Title: Rattus norvegicus Sema3d (Protein Sema3d) [F1MAG8]

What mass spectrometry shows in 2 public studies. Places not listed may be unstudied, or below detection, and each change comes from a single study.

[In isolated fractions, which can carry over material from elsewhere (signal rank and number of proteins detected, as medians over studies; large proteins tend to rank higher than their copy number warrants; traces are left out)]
• L6 myoblasts, membranes | no. 1000 of 6200 (1 study)

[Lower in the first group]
• 3 days of differentiation vs undifferentiated myoblasts, in membrane-enriched fraction of rat L6 myoblast cell line differentiated into myotubes: 1.9× (n=3)
• 7-day myotubes vs undifferentiated myoblasts, in membrane-enriched fraction of rat L6 myoblast cell line differentiated into myotubes: 2.3× (n=3)

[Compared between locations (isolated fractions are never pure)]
• defect callus with scaffold vs contralateral bone, non-diabetic rats, 21 days, in femoral bone tissue of rats: 1.8× lower (n=4)